Protein abundance in human WaGa Merkel cell carcinoma cells after 9 days of doxycycline (1 to 320 of 4169)

WaGa is a human Merkel cell carcinoma line that carries integrated Merkel cell polyomavirus and depends on the viral small T and truncated large T antigens for growth. These cells carry no T-antigen shRNA but received doxycycline for 9 days, matching the conditions used to induce knockdown in parallel cultures, and their whole-cell proteome was measured by label-free mass spectrometry.

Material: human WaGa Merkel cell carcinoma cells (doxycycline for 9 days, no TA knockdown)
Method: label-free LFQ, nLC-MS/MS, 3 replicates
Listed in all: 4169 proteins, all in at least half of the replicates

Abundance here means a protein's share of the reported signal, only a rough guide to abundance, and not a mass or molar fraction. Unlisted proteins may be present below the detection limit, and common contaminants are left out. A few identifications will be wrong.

Gene	Protein id	Protein	Share (%)
TUBB4B/TUBB4A	P68371	Tubulin beta-4B chain	1.9
H2BC14/H2BC15/H2BC9/…	Q99879	Histone H2B type 1-M	1.8
TUBA1C	Q9BQE3	Tubulin alpha-1C chain	1.8
H4C1	P62805	Histone H4	1.7
GAPDH	P04406	Glyceraldehyde-3-phosphate dehydrogenase	1.4
EEF1A1/EEF1A1P5	P68104	Elongation factor 1-alpha 1	0.98
HSPA8	P11142	Heat shock cognate 71 kDa protein	0.92
ENO1	P06733	Alpha-enolase	0.84
PRKDC	P78527	DNA-dependent protein kinase catalytic subunit	0.83
ACTC1/ACTG2/ACTA1/…	P68032	Actin, alpha cardiac muscle 1	0.78
HSP90AB1	P08238	Heat shock protein HSP 90-beta	0.78
CSE1L	P55060	Exportin-2	0.78
EEF2	P13639	Elongation factor 2	0.74
YWHAE	P62258	14-3-3 protein epsilon	0.73
H2AZ2/H2AZ1	Q71UI9	Histone H2A.V	0.7
TUBB	P07437	Tubulin beta chain	0.68
HSPD1	P10809	60 kDa heat shock protein, mitochondrial	0.66
PPIA	P62937	Peptidyl-prolyl cis-trans isomerase A	0.61
HNRNPA2B1	P22626	Heterogeneous nuclear ribonucleoproteins A2/B1	0.6
TPI1	P60174	Triosephosphate isomerase	0.59
HSP90AA1	P07900	Heat shock protein HSP 90-alpha	0.55
PGK1	P00558	Phosphoglycerate kinase 1	0.54
ATP5F1B	P06576	ATP synthase F(1) complex subunit beta, mitochondrial	0.54
PRDX2	P32119	Peroxiredoxin-2	0.53
DYNC1H1	Q14204	Cytoplasmic dynein 1 heavy chain 1	0.52
HNRNPK	P61978	Heterogeneous nuclear ribonucleoprotein K	0.51
LDHA	P00338	L-lactate dehydrogenase A chain	0.46
HNRNPU	Q00839	Heterogeneous nuclear ribonucleoprotein U	0.43
HNRNPM	P52272	Heterogeneous nuclear ribonucleoprotein M	0.43
PTBP1	P26599	Polypyrimidine tract-binding protein 1	0.43
YWHAZ	P63104	14-3-3 protein zeta/delta	0.41
SLC25A5	P05141	ADP/ATP translocase 2	0.41
GPI	P06744	Glucose-6-phosphate isomerase	0.4
CKB	P12277	Creatine kinase B-type	0.4
DDX39B	Q13838	Spliceosome RNA helicase DDX39B	0.39
HMGB1/HMGB1P1	P09429	High mobility group protein B1	0.39
XRCC6	P12956	X-ray repair cross-complementing protein 6	0.38
HSPA1B/HSPA1A	P0DMV9	Heat shock 70 kDa protein 1B	0.37
ALDOA	P04075	Fructose-bisphosphate aldolase A	0.37
CLTC	Q00610	Clathrin heavy chain 1	0.37
ATP5F1A	P25705	ATP synthase F(1) complex subunit alpha, mitochondrial	0.36
LGALS7	P47929	Galectin-7	0.35
XRCC5	P13010	X-ray repair cross-complementing protein 5	0.35
CFL1	P23528	Cofilin-1	0.35
HNRNPD	Q14103	Heterogeneous nuclear ribonucleoprotein D0	0.35
UCHL1	P09936	Ubiquitin carboxyl-terminal hydrolase isozyme L1	0.34
PKM	P14618	Pyruvate kinase PKM	0.34
UBA1	P22314	Ubiquitin-like modifier-activating enzyme 1	0.33
HNRNPC/HNRNPCL2	P07910	Heterogeneous nuclear ribonucleoproteins C1/C2	0.32
HNRNPA1/HNRNPA1L2	P09651	Heterogeneous nuclear ribonucleoprotein A1	0.32
CALM3/CALM2/CALM1	P0DP25	Calmodulin-3	0.32
IDH2	P48735	Isocitrate dehydrogenase [NADP], mitochondrial	0.31
KRT8	P05787	Keratin, type II cytoskeletal 8	0.31
HSPA2	P54652	Heat shock-related 70 kDa protein 2	0.31
PARP1	P09874	Poly [ADP-ribose] polymerase 1	0.31
MDH2	P40926	Malate dehydrogenase, mitochondrial	0.3
EIF4A1	P60842	Eukaryotic initiation factor 4A-I	0.3
HNRNPR	O43390	Heterogeneous nuclear ribonucleoprotein R	0.3
CCT2	P78371	T-complex protein 1 subunit beta	0.28
GSTP1	P09211	Glutathione S-transferase P	0.28
GDI2	P50395	Rab GDP dissociation inhibitor beta	0.27
NCL	P19338	Nucleolin	0.27
TRIM28	Q13263	Transcription intermediary factor 1-beta	0.26
NPM1	P06748	Nucleophosmin	0.26
LDHB	P07195	L-lactate dehydrogenase B chain	0.26
EZR	P15311	Ezrin	0.26
DHX9	Q08211	ATP-dependent RNA helicase A	0.25
CCT3	P49368	T-complex protein 1 subunit gamma	0.25
CCT4	P50991	T-complex protein 1 subunit delta	0.25
SPTAN1	Q13813	Spectrin alpha chain, non-erythrocytic 1	0.24
KPNB1	Q14974	Importin subunit beta-1	0.24
CCT8	P50990	T-complex protein 1 subunit theta	0.24
RPS27A/UBA52/UBB/…	P62979	Ubiquitin-ribosomal protein eS31 fusion protein	0.24
MTHFD1	P11586	C-1-tetrahydrofolate synthase, cytoplasmic	0.23
TUBA4A	P68366	Tubulin alpha-4A chain	0.23
STMN1	P16949	Stathmin	0.23
HMGB2	P26583	High mobility group protein B2	0.23
PCBP1	Q15365	Poly(rC)-binding protein 1	0.23
LRPPRC	P42704	Leucine-rich PPR motif-containing protein, mitochondrial	0.23
PFN1	P07737	Profilin-1	0.22
MCM3	P25205	DNA replication licensing factor MCM3	0.22
CCT5	P48643	T-complex protein 1 subunit epsilon	0.22
HNRNPA3	P51991	Heterogeneous nuclear ribonucleoprotein A3	0.22
ACTN4	O43707	Alpha-actinin-4	0.22
CAND1	Q86VP6	Cullin-associated NEDD8-dissociated protein 1	0.22
PHGDH	O43175	D-3-phosphoglycerate dehydrogenase	0.22
SFPQ	P23246	Splicing factor, proline- and glutamine-rich	0.21
CCT6A	P40227	T-complex protein 1 subunit zeta	0.21
RAN	P62826	GTP-binding nuclear protein Ran	0.21
PRPF8	Q6P2Q9	Pre-mRNA-processing-splicing factor 8	0.21
HNRNPL	P14866	Heterogeneous nuclear ribonucleoprotein L	0.21
ILF3	Q12906	Interleukin enhancer-binding factor 3	0.21
MCM5	P33992	DNA replication licensing factor MCM5	0.21
MCM7	P33993	DNA replication licensing factor MCM7	0.21
NASP	P49321	Nuclear autoantigenic sperm protein	0.21
MIF	P14174	Macrophage migration inhibitory factor	0.2
MATR3	P43243	Matrin-3	0.2
HSPA9	P38646	Stress-70 protein, mitochondrial	0.2
SNRNP200	O75643	U5 small nuclear ribonucleoprotein 200 kDa helicase	0.2
LMNA	P02545	Prelamin-A/C	0.2
HNRNPH1	P31943	Heterogeneous nuclear ribonucleoprotein H	0.2
AHCY	P23526	Adenosylhomocysteinase	0.19
DDX17	Q92841	Probable ATP-dependent RNA helicase DDX17	0.19
APEX1	P27695	DNA repair nuclease/redox regulator APEX1	0.19
PCNA	P12004	Proliferating cell nuclear antigen	0.19
ENO2	P09104	Gamma-enolase	0.19
PA2G4	Q9UQ80	Proliferation-associated protein 2G4	0.18
CD44	P16070	CD44 antigen	0.18
GOT2	P00505	Aspartate aminotransferase, mitochondrial	0.18
ANXA5	P08758	Annexin A5	0.18
VCP	P55072	Transitional endoplasmic reticulum ATPase	0.18
TCP1	P17987	T-complex protein 1 subunit alpha	0.17
MCM4	P33991	DNA replication licensing factor MCM4	0.17
HSP90B1	P14625	Endoplasmin	0.17
DPYSL3	Q14195	Dihydropyrimidinase-related protein 3	0.17
ILF2	Q12905	Interleukin enhancer-binding factor 2	0.17
GANAB	Q14697	Neutral alpha-glucosidase AB	0.17
RACK1	P63244	Small ribosomal subunit protein RACK1	0.17
VDAC2	P45880	Non-selective voltage-gated ion channel VDAC2	0.17
EEF1G	P26641	Elongation factor 1-gamma	0.16
P4HB	P07237	Protein disulfide-isomerase	0.16
RPS3	P23396	Small ribosomal subunit protein uS3	0.16
CCER2	I3L3R5	Coiled-coil domain-containing glutamate-rich protein 2	0.16
MCM2	P49736	DNA replication licensing factor MCM2	0.16
H2BC21/H2BC3/H2BC17/…	Q16778	Histone H2B type 2-E	0.16
CCT7	Q99832	T-complex protein 1 subunit eta	0.16
XPO1	O14980	Exportin-1	0.15
MYH9	P35579	Myosin-9	0.15
MCM6	Q14566	DNA replication licensing factor MCM6	0.15
SET/SETSIP	Q01105	Protein SET	0.15
RCC2	Q9P258	Protein RCC2	0.15
H1-2/H1-4/H1-3	P16403	Histone H1.2	0.15
PGAM1	P18669	Phosphoglycerate mutase 1	0.15
DHX15	O43143	ATP-dependent RNA helicase DHX15	0.14
ACLY	P53396	ATP-citrate synthase	0.14
TALDO1	P37837	Transaldolase	0.14
TKT	P29401	Transketolase	0.14
MDH1	P40925	Malate dehydrogenase, cytoplasmic	0.14
PABPC1	P11940	Polyadenylate-binding protein 1	0.14
EFTUD2	Q15029	116 kDa U5 small nuclear ribonucleoprotein component	0.14
CALR	P27797	Calreticulin	0.14
RRM1	P23921	Ribonucleoside-diphosphate reductase large subunit	0.14
LMNB1	P20700	Lamin-B1	0.13
RPN1	P04843	Dolichyl-diphosphooligosaccharide--protein glycosyltransferase subunit 1	0.13
PCBP2	Q15366	Poly(rC)-binding protein 2	0.13
CHGA	P10645	Chromogranin-A	0.13
RPS12	P25398	Small ribosomal subunit protein eS12	0.13
PDIA3	P30101	Protein disulfide-isomerase A3	0.13
GTF2I	P78347	General transcription factor II-I	0.13
RPSA	P08865	Small ribosomal subunit protein uS2	0.13
UBA2	Q9UBT2	SUMO-activating enzyme subunit 2	0.13
YWHAQ	P27348	14-3-3 protein theta	0.12
DDB1	Q16531	DNA damage-binding protein 1	0.12
PAICS	P22234	Bifunctional phosphoribosylaminoimidazole carboxylase/phosphoribosylaminoimidazole succinocarboxamide synthetase	0.12
KHSRP	Q92945	Far upstream element-binding protein 2	0.12
HSPA5	P11021	Endoplasmic reticulum chaperone BiP	0.12
KRT20	P35900	Keratin, type I cytoskeletal 20	0.12
FLNB	O75369	Filamin-B	0.12
SOD1	P00441	Superoxide dismutase [Cu-Zn]	0.12
HSPE1	P61604	10 kDa heat shock protein, mitochondrial	0.12
EPRS1	P07814	Bifunctional glutamate/proline--tRNA ligase	0.12
EEF1A2	Q05639	Elongation factor 1-alpha 2	0.12
NONO	Q15233	Non-POU domain-containing octamer-binding protein	0.12
SF3B1	O75533	Splicing factor 3B subunit 1	0.11
CANX	P27824	Calnexin	0.11
TXN	P10599	Thioredoxin	0.11
SYNE2	Q8WXH0	Nesprin-2	0.11
TAGLN2	P37802	Transgelin-2	0.11
RBBP4	Q09028	Histone-binding protein RBBP4	0.11
PHB2	Q99623	Prohibitin-2	0.11
PRDX1	Q06830	Peroxiredoxin-1	0.11
SYNCRIP	O60506	Heterogeneous nuclear ribonucleoprotein Q	0.11
DDX5	P17844	Probable ATP-dependent RNA helicase DDX5	0.11
ACO2	Q99798	Aconitate hydratase, mitochondrial	0.11
SF3B3	Q15393	Splicing factor 3B subunit 3	0.11
EIF5A/EIF5AL1	P63241	Eukaryotic translation initiation factor 5A-1	0.11
LARS1	Q9P2J5	Leucine--tRNA ligase, cytoplasmic	0.11
H1-5	P16401	Histone H1.5	0.1
ECHS1	P30084	Enoyl-CoA hydratase, mitochondrial	0.1
PPP2R1A	P30153	Serine/threonine-protein phosphatase 2A 65 kDa regulatory subunit A alpha isoform	0.1
SDHA	P31040	Succinate dehydrogenase [ubiquinone] flavoprotein subunit, mitochondrial	0.1
SNRPD3	P62318	Small nuclear ribonucleoprotein Sm D3	0.1
PEBP1	P30086	Phosphatidylethanolamine-binding protein 1	0.1
FABP5	Q01469	Fatty acid-binding protein 5	0.1
SUPT16H	Q9Y5B9	FACT complex subunit SPT16	0.1
RPS3A	P61247	Small ribosomal subunit protein eS1	0.1
CYCS	P99999	Cytochrome c	0.099
CHD4	Q14839	Chromodomain-helicase-DNA-binding protein 4	0.098
MSH6	P52701	DNA mismatch repair protein Msh6	0.098
FARSB	Q9NSD9	Phenylalanine--tRNA ligase beta subunit	0.097
HNRNPA0	Q13151	Heterogeneous nuclear ribonucleoprotein A0	0.097
TOP1	P11387	DNA topoisomerase 1	0.096
PPP1CB	P62140	Serine/threonine-protein phosphatase PP1-beta catalytic subunit	0.096
TPR	P12270	Nucleoprotein TPR	0.096
AARS1	P49588	Alanine--tRNA ligase, cytoplasmic	0.095
PHB1	P35232	Prohibitin 1	0.095
RPLP2	P05387	Large ribosomal subunit protein P2	0.094
EIF4A3	P38919	Eukaryotic initiation factor 4A-III	0.094
PSIP1	O75475	PC4 and SFRS1-interacting protein	0.093
HNRNPUL2	Q1KMD3	Heterogeneous nuclear ribonucleoprotein U-like protein 2	0.093
DARS1	P14868	Aspartate--tRNA ligase, cytoplasmic	0.092
ECH1	Q13011	Delta(3,5)-Delta(2,4)-dienoyl-CoA isomerase, mitochondrial	0.092
ATP1A1	P05023	Sodium/potassium-transporting ATPase subunit alpha-1	0.092
RPS9	P46781	Small ribosomal subunit protein uS4	0.092
VARS1	P26640	Valine--tRNA ligase	0.091
PRPF19	Q9UMS4	Pre-mRNA-processing factor 19	0.091
PNP	P00491	Purine nucleoside phosphorylase	0.091
FKBP4	Q02790	Peptidyl-prolyl cis-trans isomerase FKBP4	0.09
KIF19	Q2TAC6	Kinesin-like protein KIF19	0.089
PRDX5	P30044	Peroxiredoxin-5, mitochondrial	0.088
ACAT2	Q9BWD1	Acetyl-CoA acetyltransferase, cytosolic	0.086
FKBP3	Q00688	Peptidyl-prolyl cis-trans isomerase FKBP3	0.086
SNRPD1	P62314	Small nuclear ribonucleoprotein Sm D1	0.086
RPLP0/RPLP0P6	P05388	Large ribosomal subunit protein uL10	0.086
PPA1	Q15181	Inorganic pyrophosphatase	0.086
API5	Q9BZZ5	Apoptosis inhibitor 5	0.085
CLIC1	O00299	Chloride intracellular channel protein 1	0.085
DBI	P07108	Acyl-CoA-binding protein	0.085
TUFM	P49411	Elongation factor Tu, mitochondrial	0.085
HDAC2	Q92769	Histone deacetylase 2	0.084
RPL5	P46777	Large ribosomal subunit protein uL18	0.084
TUBB3	Q13509	Tubulin beta-3 chain	0.083
RPS5	P46782	Small ribosomal subunit protein uS7	0.082
HSPH1	Q92598	Heat shock protein 105 kDa	0.081
FSCN1	Q16658	Fascin	0.081
ATP5F1C	P36542	ATP synthase F(1) complex subunit gamma, mitochondrial	0.081
PRKCSH	P14314	Glucosidase 2 subunit beta	0.08
PRMT1	Q99873	Protein arginine N-methyltransferase 1	0.08
TMPO	P42166	Lamina-associated polypeptide 2, isoform alpha	0.08
CS	O75390	Citrate synthase, mitochondrial	0.08
RPS8	P62241	Small ribosomal subunit protein eS8	0.08
NME2/NME2P1	P22392	Nucleoside diphosphate kinase B	0.08
HADH	Q16836	Hydroxyacyl-coenzyme A dehydrogenase, mitochondrial	0.08
RPL3	P39023	Large ribosomal subunit protein uL3	0.08
SSRP1	Q08945	FACT complex subunit SSRP1	0.079
DEK	P35659	Protein DEK	0.079
HNRNPAB	Q99729	Heterogeneous nuclear ribonucleoprotein A/B	0.079
SLC25A3	Q00325	Solute carrier family 25 member 3	0.079
NPEPPS	P55786	Puromycin-sensitive aminopeptidase	0.079
ARF5	P84085	ADP-ribosylation factor 5	0.078
PSMD11	O00231	26S proteasome non-ATPase regulatory subunit 11	0.078
SSB	P05455	Lupus La protein	0.078
HNRNPUL1	Q9BUJ2	Heterogeneous nuclear ribonucleoprotein U-like protein 1	0.077
SF3A1	Q15459	Splicing factor 3A subunit 1	0.077
IQGAP1	P46940	Ras GTPase-activating-like protein IQGAP1	0.077
STIP1	P31948	Stress-induced-phosphoprotein 1	0.077
FUS	P35637	RNA-binding protein FUS	0.077
FUBP1	Q96AE4	Far upstream element-binding protein 1	0.076
IARS1	P41252	Isoleucine--tRNA ligase, cytoplasmic	0.075
TARS1	P26639	Threonine--tRNA ligase 1, cytoplasmic	0.075
DDX3X	O00571	ATP-dependent RNA helicase DDX3X	0.075
SRSF3	P84103	Serine/arginine-rich splicing factor 3	0.075
LONP1	P36776	Lon protease homolog, mitochondrial	0.075
TUBB8	Q3ZCM7	Tubulin beta-8 chain	0.075
NAPA	P54920	Alpha-soluble NSF attachment protein	0.074
SPTBN2	O15020	Spectrin beta chain, non-erythrocytic 2	0.074
ANP32A	P39687	Acidic leucine-rich nuclear phosphoprotein 32 family member A	0.074
IPO7	O95373	Importin-7	0.074
PARK7	Q99497	Parkinson disease protein 7	0.074
DLST	P36957	Dihydrolipoyllysine-residue succinyltransferase component of 2-oxoglutarate dehydrogenase complex, mitochondrial	0.074
GART	P22102	Trifunctional purine biosynthetic protein adenosine-3	0.073
ELAVL1	Q15717	ELAV-like protein 1	0.073
SPTBN1	Q01082	Spectrin beta chain, non-erythrocytic 1	0.073
DDX1	Q92499	ATP-dependent RNA helicase DDX1	0.073
ATIC	P31939	Bifunctional purine biosynthesis protein ATIC	0.073
RPN2	P04844	Dolichyl-diphosphooligosaccharide--protein glycosyltransferase subunit 2	0.072
MSH2	P43246	DNA mismatch repair protein Msh2	0.072
RPLP1	P05386	Large ribosomal subunit protein P1	0.072
SAE1	Q9UBE0	SUMO-activating enzyme subunit 1	0.072
NCBP1	Q09161	Nuclear cap-binding protein subunit 1	0.072
FARSA	Q9Y285	Phenylalanine--tRNA ligase alpha subunit	0.071
HMGCS1	Q01581	Hydroxymethylglutaryl-CoA synthase, cytoplasmic	0.07
UBE2N	P61088	Ubiquitin-conjugating enzyme E2 N	0.07
ALYREF	Q86V81	THO complex subunit 4	0.07
GMPS	P49915	GMP synthase [glutamine-hydrolyzing]	0.07
ST13/ST13P5/ST13P4	P50502	Hsc70-interacting protein	0.069
SNRPB/SNRPN	P14678	Small nuclear ribonucleoprotein-associated proteins B and B'	0.068
PSME1	Q06323	Proteasome activator complex subunit 1	0.067
IMMT	Q16891	MICOS complex subunit MIC60	0.067
MAP1B	P46821	Microtubule-associated protein 1B	0.067
PTGES3	Q15185	Prostaglandin E synthase 3	0.067
ACAA2	P42765	3-ketoacyl-CoA thiolase, mitochondrial	0.067
RBMX	P38159	RNA-binding motif protein, X chromosome	0.067
PAFAH1B3	Q15102	Platelet-activating factor acetylhydrolase IB subunit alpha1	0.066
HSD17B10	Q99714	3-hydroxyacyl-CoA dehydrogenase type-2	0.066
SND1	Q7KZF4	Staphylococcal nuclease domain-containing protein 1	0.066
RPL12	P30050	Large ribosomal subunit protein uL11	0.065
HUWE1	Q7Z6Z7	E3 ubiquitin-protein ligase HUWE1	0.065
COPA	P53621	Coatomer subunit alpha	0.065
SMC1A	Q14683	Structural maintenance of chromosomes protein 1A	0.065
YWHAB	P31946	14-3-3 protein beta/alpha	0.065
RPS15A	P62244	Small ribosomal subunit protein uS8	0.065
UQCRC1	P31930	Cytochrome b-c1 complex subunit 1, mitochondrial	0.065
PSMD2	Q13200	26S proteasome non-ATPase regulatory subunit 2	0.064
KHDRBS1	Q07666	KH domain-containing, RNA-binding, signal transduction-associated protein 1	0.063
ATP2A2	P16615	Sarcoplasmic/endoplasmic reticulum calcium ATPase 2	0.063
OGDH	Q02218	2-oxoglutarate dehydrogenase complex component E1	0.063
FH	P07954	Fumarate hydratase, mitochondrial	0.063
RPL4	P36578	Large ribosomal subunit protein uL4	0.063
MARS1	P56192	Methionine--tRNA ligase, cytoplasmic	0.063
RANBP1	P43487	Ran-specific GTPase-activating protein	0.063
SRSF1	Q07955	Serine/arginine-rich splicing factor 1	0.062
SMARCC1	Q92922	SWI/SNF complex subunit SMARCC1	0.062
U2AF2	P26368	Splicing factor U2AF 65 kDa subunit	0.062
GLO1	Q04760	Lactoylglutathione lyase	0.062
OXCT1	P55809	Succinyl-CoA:3-ketoacid coenzyme A transferase 1, mitochondrial	0.062
MACROH2A2	Q9P0M6	Core histone macro-H2A.2	0.062
GCN1	Q92616	Stalled ribosome sensor GCN1	0.061
RPS19	P39019	Small ribosomal subunit protein eS19	0.061
RPL9	P32969	Large ribosomal subunit protein uL6	0.061
DLD	P09622	Dihydrolipoyl dehydrogenase, mitochondrial	0.061
SMARCA5	O60264	SWI/SNF-related matrix-associated actin-dependent regulator of chromatin subfamily A member 5	0.061
PSMA7	O14818	Proteasome subunit alpha type-7	0.061
HNRNPH3	P31942	Heterogeneous nuclear ribonucleoprotein H3	0.06
RPS7	P62081	Small ribosomal subunit protein eS7	0.06
RCN1	Q15293	Reticulocalbin-1	0.06
HYOU1	Q9Y4L1	Hypoxia up-regulated protein 1	0.06
OLA1	Q9NTK5	Obg-like ATPase 1	0.06
CTSD	P07339	Cathepsin D	0.06
RPS4X	P62701	Small ribosomal subunit protein eS4, X isoform	0.059

Tubulins, histones, glycolytic enzymes and chaperones lead the list, as expected for a proliferating culture. The DNA-dependent protein kinase catalytic subunit and its Ku partners (XRCC6, XRCC5) rank high, as do the neuroendocrine-associated UCHL1 and brain-type creatine kinase. Galectin-7, better known from stratified epithelia, is also among the most abundant proteins.